**ZMO1506 – Uncharacterized protein in Zymomonas mobilis**

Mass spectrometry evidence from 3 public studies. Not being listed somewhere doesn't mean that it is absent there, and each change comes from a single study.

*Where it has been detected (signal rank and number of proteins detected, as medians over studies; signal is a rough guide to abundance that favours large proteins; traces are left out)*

cultured cells: rank 950 of 1600 (3 studies, 940 to 1000)

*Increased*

extracellular fraction (culture supernatant) of Zymomonas mobilis ZM4 expressing Caulobacter crescentus glycosyl hydrolase GH3; sucrose-adapted growth vs glucose growth: 1.6x (n=3)
anaerobic minimal-medium cultures of Zymomonas mobilis ZM4 grown on glucose; 6 h vs first sample during ammonium-limited shift to N2 fixation: 1.6x (n=3)